Title: Protein phosphatase 1 regulatory subunit 7 (PPP1R7), Sus scrofa [F1SI09]

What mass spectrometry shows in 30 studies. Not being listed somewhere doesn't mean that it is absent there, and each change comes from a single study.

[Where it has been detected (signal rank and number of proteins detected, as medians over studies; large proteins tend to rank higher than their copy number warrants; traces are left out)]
- caudate nucleus  rank 310 of 5100 (1 study)
- cerebral cortex  rank 420 of 4600 (1 study)
- right ventricle  rank 620 of 5000 (1 study)
- left ventricle  rank 620 of 5000 (1 study)
- pituitary gland  rank 760 of 6400 (1 study)
- left atrium  rank 780 of 5200 (1 study)
- endometrium  rank 790 of 5100 (1 study)
- right atrium  rank 870 of 5200 (1 study)
- kidney  rank 700 of 3300 (1 study)
- longissimus dorsi muscle  rank 900 of 5100 (1 study)
- pancreas  rank 1000 of 6500 (2 studies, 730 to 1300)
- skeletal muscle  rank 740 of 3000 (1 study)
- lung  rank 720 of 2800 (2 studies, 280 to 1100)
- granulosa cells  rank 960 of 4300 (1 study)
- peripheral blood mononuclear cells  rank 790 of 2800 (1 study)
- pancreatic ductal organoids  rank 1400 of 8300 (1 study)
- oocytes  rank 620 of 1700 (1 study)
- fermented sausage (Sus scrofa with Lactococcus lactis)  rank 680 of 1900 (1 study)
- heart left ventricle  rank 780 of 2400 (2 studies, 660 to 910)
- sperm  rank 710 of 1800 (1 study)
- duodenum  rank 1000 of 3500 (1 study)
- stomach fundus  rank 890 of 2400 (1 study)
- lung lower lobe  rank 1100 of 3200 (1 study)
- lung upper lobe  rank 1000 of 2900 (1 study)
- heart  rank 730 of 1400 (1 study)
- lung  rank 1300 of 4200 (2 studies, 1100 to 1500)
- stomach pylorus  rank 1200 of 3000 (1 study)
- breast  rank 1100 of 2200 (1 study)
- jejunum (Sus scrofa domesticus with Porcine epidemic diarrhea virus)  rank 810 of 1300 (1 study)
- artery  rank 1100 of 2100 (1 study)
- jejunum  rank 850 of 1300 (1 study)
- airway leukocytes  rank 1200 of 2400 (1 study)
- sperm  rank 1100 of 1700 (1 study)
- jejunum  rank 1600 of 3500 (1 study)
- cecum  rank 1600 of 3500 (1 study)
- liver  rank 2000 of 5600 (1 study)
- heart  rank 1300 of 2400 (1 study)
- anterior pituitary cells  rank 2400 of 6400 (1 study)
- ileum  rank 1800 of 3300 (1 study)